## Protein phosphatase 1 regulatory inhibitor subunit 16B (PPP1R16B) in Homo sapiens [Q96T49]

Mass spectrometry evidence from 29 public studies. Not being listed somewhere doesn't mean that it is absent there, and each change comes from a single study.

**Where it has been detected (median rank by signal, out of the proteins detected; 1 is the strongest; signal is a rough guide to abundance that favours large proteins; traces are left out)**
- JJN-3 cells: #3500 of 8400 (1 study)
- KBM-7 cells: #3400 of 7500 (1 study)
- prefrontal cortex: #3600 of 8500 (1 study)
- OCI-Ly1 cells: #3700 of 7900 (1 study)
- endothelial colony forming cells: #3900 of 8300 (1 study)
- MM.1S cells: #3500 of 6100 (6 studies, 2500 to 4400)
- white matter: #3800 of 6900 (1 study)
- liver endothelial cells: #4400 of 8400 (1 study)
- cardiac endothelial cells: #4500 of 8400 (1 study)
- tonsil: #3500 of 5000 (1 study)
- lung endothelial cells: #4600 of 8500 (1 study)
- RC-K8 cells: #4500 of 7800 (1 study)
- HUVEC: #4700 of 8500 (1 study)
- kidney endothelial cells: #4700 of 8500 (1 study)
- blood outgrowth endothelial cells: #4700 of 8300 (1 study)
- aortic endothelial cells: #4800 of 8600 (1 study)
- NCI-H929 cells: #4900 of 8500 (1 study)
- brain endothelial cells: #5000 of 8500 (1 study)
- HMy2.C1R cells: #4900 of 7700 (1 study)
- iPSC-derived microglia: #4500 of 6500 (1 study)
- KCNR cells: #5400 of 8700 (1 study)

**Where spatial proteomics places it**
- plasma membrane: iNeurons

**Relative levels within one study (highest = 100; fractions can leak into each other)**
- COG-LL-356h cells 100, CCRF-SB cells 76, TALL-104 cells 43, TMD5 cells 42, down to KARPAS-45 cells 8

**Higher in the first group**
- day 10 of neuronal differentiation vs undifferentiated iPSCs [human KOLF2.1J iPSCs differentiated into neurons in culture]: 1.9-fold (n=5)
- day 14 of neuronal differentiation vs undifferentiated iPSCs [human KOLF2.1J iPSCs differentiated into neurons in culture]: 1.8-fold (n=5)
- day 21 of neuronal differentiation vs undifferentiated iPSCs [human KOLF2.1J iPSCs differentiated into neurons in culture]: 1.6-fold (n=5)
- miR-143 mimic vs scrambled control miRNA [primary human retinal endothelial cells]: 2-fold (n=4)
- U266 EVs vs MM.1s EVs [extracellular vesicles from human U266 multiple myeloma cells vs extracellular vesicles from human MM.1s multiple myeloma cells]: 38-fold (n=3)

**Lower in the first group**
- doxycycline-induced EWSR1-ERG knockdown vs untreated [human CHLA-25 Ewing sarcoma cells with doxycycline-inducible EWSR1-ERG shRNA]: 1.8-fold (n=3)
- day 3 of neuronal differentiation vs undifferentiated iPSCs [human KOLF2.1J iPSCs differentiated into neurons in culture]: 3.2-fold (n=5)
- 100 nM crenolanib vs DMSO control [extracellular vesicles secreted by human MOLM-14 acute myeloid leukemia cells]: 1.6-fold (n=3)
- DOT1L inhibitor plus EZH2 inhibitor vs DMSO [human OCI-Ly18 diffuse large B cell lymphoma cells]: 1.9-fold (n=4)
- DOT1L inhibitor plus EZH2 inhibitor vs DMSO [human OCI-Ly8 diffuse large B cell lymphoma cells]: 1.7-fold (n=4)
- semantic dementia vs non-demented controls [laser-microdissected grey matter of temporal cortex from human post-mortem brain]: 1.5-fold (n=22)

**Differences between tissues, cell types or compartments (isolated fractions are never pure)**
- membrane/organelle fraction vs cytosol, resting cells [Homo sapiens CD4+ T cells]: 4.8-fold higher (n=3)
- 100,000 g pellet vs 10,000 g pellet [extracellular vesicles from conditioned medium of human Jurkat cells]: 3.5-fold higher (n=3)